**DRP1B (Phragmoplastin DRP1B), Arabidopsis thaliana**

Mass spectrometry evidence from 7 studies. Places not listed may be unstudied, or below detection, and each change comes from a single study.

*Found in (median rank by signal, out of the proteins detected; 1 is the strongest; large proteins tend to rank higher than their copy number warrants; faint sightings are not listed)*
mature pollen; rank 990 of 3700 (1 study)
root; rank 4400 of 7800 (2 studies, 3900 to 4900)
seed; rank 4400 of 7800 (1 study)

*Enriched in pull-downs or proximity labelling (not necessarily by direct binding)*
anti-GFP pull-downs from leaves of adult Arabidopsis thaliana plants inoculated with Pseudomonas syringae pv. tomato DC3000 hrcC-; YFP-RH3 pull-down vs untransformed control, Pst DC3000 hrcC- inoculated: 6.1× (n=3)
anti-GFP pull-downs from 5-day-old Arabidopsis thaliana seedlings; TML-GFP pull-down vs Col-0 control pull-down: quantified only in TML-GFP bait (n=3)
streptavidin pull-downs of biotinylated proteins from Arabidopsis thaliana seedlings expressing TurboID; ERC1-TurboID pull-down vs TurboID alone: 11× (n=3)